Arachidonate--CoA ligase (Slc27a4) in Rattus norvegicus [G3V7V3]

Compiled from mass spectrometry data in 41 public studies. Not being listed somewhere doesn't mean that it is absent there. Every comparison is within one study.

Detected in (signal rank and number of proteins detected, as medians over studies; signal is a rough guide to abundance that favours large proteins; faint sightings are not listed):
frontal cortex | no. 990 of 5800 (2 studies, 940 to 1000)
PC12 cells | no. 1100 of 3600 (1 study)
kidney tubules | no. 1800 of 5900 (1 study)
R28 cells | no. 1500 of 4200 (1 study)
hippocampus | no. 1700 of 4800 (7 studies, 1100 to 2500)
INS-1E cells | no. 2500 of 10000 (1 study)
INS-1 cells | no. 1800 of 5000 (1 study)
medial prefrontal cortex | no. 1700 of 4500 (1 study)
oligodendrocyte precursor cells | no. 1600 of 3400 (1 study)
brain | no. 1700 of 3900 (3 studies, 1600 to 2100)
nucleus accumbens | no. 2200 of 5900 (2 studies, 1800 to 2500)
medial amygdala | no. 2000 of 4500 (1 study)
cerebellar white matter | no. 2300 of 4900 (1 study)
spinal cord | no. 2700 of 6700 (2 studies, 2400 to 3100)
cultured neuronal cells | no. 2700 of 6300 (1 study)
cerebellum molecular layer | no. 2500 of 5100 (1 study)
Sertoli cells | no. 2400 of 4400 (1 study)
bone marrow mesenchymal stromal cells | no. 3100 of 7300 (1 study)
glomerulus | no. 3000 of 6200 (1 study)
NR8383 cells | no. 2900 of 6000 (1 study)
trigeminal ganglion | no. 2800 of 4800 (1 study)
atrial cardiomyocytes | no. 2900 of 4400 (1 study)
kidney | no. 3900 of 7600 (2 studies, 3800 to 4000)
spermatocytes | no. 3000 of 4300 (1 study)
cardiomyocytes | no. 3300 of 5500 (1 study)
neurointermediate lobe of pituitary | no. 3900 of 7400 (2 studies, 3600 to 4100)
heart primordium | no. 4000 of 7200 (1 study)
primitive heart tube | no. 4200 of 7100 (1 study)
heart | no. 4300 of 6700 (1 study)

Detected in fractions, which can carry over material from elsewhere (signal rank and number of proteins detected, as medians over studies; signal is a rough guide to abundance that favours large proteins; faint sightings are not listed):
frontal cortex, synaptosomes | no. 720 of 6700 (1 study)
L6 myoblasts, membranes | no. 720 of 6200 (1 study)
INS-1E cells, membranes | no. 1000 of 9300 (1 study)
brain, synaptic vesicles | no. 820 of 3200 (1 study)
liver, microsomes | no. 1600 of 5400 (1 study)
INS-1E cells, nucleus | no. 2300 of 9300 (1 study)

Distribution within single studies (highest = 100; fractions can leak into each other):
angiotumoroids 100, tumor cell spheroids 90, microvascular fragment spheroids 43
fractions of INS-1E cells: membranes 100, nucleus 40, whole 34

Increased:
angiotumoroids of primary rat breast tumor cells co-cultured with adipose-derived microvascular fragments in low-attachment culture vs spheroids of rat adipose-derived microvascular fragments grown in low-attachment culture | angiotumoroid (tumor cells plus microvascular fragments) vs microvascular fragment spheroid | 2.3x (n=4)

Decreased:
membrane-enriched fraction of rat L6 myoblast cell line differentiated into myotubes | 3 days of differentiation vs undifferentiated myoblasts | 2x (n=3)
membrane-enriched fraction of rat L6 myoblast cell line differentiated into myotubes | 7-day myotubes vs undifferentiated myoblasts | 3.1x (n=3)

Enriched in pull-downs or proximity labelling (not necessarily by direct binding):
anti-HA pull-downs from rat INS-1E cells | Tent5a wild-type pull-down vs uninduced control pull-down | quantified only in Tent5a WT (n=4)
anti-HA pull-downs from rat INS-1E cells | catalytically inactive Tent5a M1 pull-down vs uninduced control pull-down | quantified only in Tent5a M1 (n=4)
RFP-Trap pull-downs from neonatal rat ventricular myocytes | PDE2A2-mCherry pull-down vs mCherry alone | quantified only in PDE2A2 bait (n=3)

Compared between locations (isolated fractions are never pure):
Rattus norvegicus INS-1E cells | membrane fraction vs total lysate | 2.4x higher (n=3)